# BP2057 Quaternary amine transport ATP-binding protein, Bordetella pertussis

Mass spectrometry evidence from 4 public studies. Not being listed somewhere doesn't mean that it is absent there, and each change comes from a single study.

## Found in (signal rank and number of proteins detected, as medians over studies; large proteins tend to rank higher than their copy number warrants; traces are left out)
cultured cells  no. 710 of 1500 (3 studies, 540 to 1300)

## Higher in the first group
hfq deletion vs wild type, both in iron-depleted medium, in Bordetella pertussis Tohama I cultured in Steiner-Scholte medium: 7× (n=4)
iron-depleted vs iron-replete medium, hfq mutant, in Bordetella pertussis Tohama I cultured in Steiner-Scholte medium: quantified only in hfq mutant iron-depleted (n=4)
50 mM MgSO4 modulating conditions vs non-modulating conditions, in wild type, in Bordetella pertussis Tohama I cells grown in Stainer-Scholte medium: 3.3× (n=5)

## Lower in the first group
hfq deletion vs wild type, both in iron-replete medium, in Bordetella pertussis Tohama I cultured in Steiner-Scholte medium: quantified only in WT iron-replete (n=4)